**Chlorocebus sabaeus Methylenetetrahydrofolate dehydrogenase, cyclohydrolase and formyltetrahydrofolate synthetase 1 (MTHFD1)**

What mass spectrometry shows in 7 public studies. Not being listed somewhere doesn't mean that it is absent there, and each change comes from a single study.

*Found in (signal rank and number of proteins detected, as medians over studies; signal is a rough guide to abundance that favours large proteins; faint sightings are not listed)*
- Vero E6 cells (Chlorocebus sabaeus with Severe acute respiratory syndrome coronavirus 2): no. 140 of 2900 (6 studies, 72 to 450)
- COS-7 cells: no. 430 of 7900 (1 study)
- Vero E6 cells: no. 360 of 5100 (2 studies, 280 to 440)